**CHLRE_10g456000v5 NAD(P)H dehydrogenase (quinone) in Chlamydomonas reinhardtii**

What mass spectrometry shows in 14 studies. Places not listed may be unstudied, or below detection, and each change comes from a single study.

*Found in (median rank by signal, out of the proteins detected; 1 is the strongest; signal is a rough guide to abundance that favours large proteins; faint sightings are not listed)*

• cultured cells [no. 730 of 2600 (11 studies, middle half 630 to 1000)]

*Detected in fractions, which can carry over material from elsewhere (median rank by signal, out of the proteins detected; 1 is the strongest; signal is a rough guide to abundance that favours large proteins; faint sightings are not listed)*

• cultured cells, lipid droplets [no. 90 of 390 (1 study)]
• thylakoids, BN-PAGE gel region [no. 150 of 820 (1 study)]
• cultured cells, thylakoid membranes [no. 360 of 1300 (1 study)]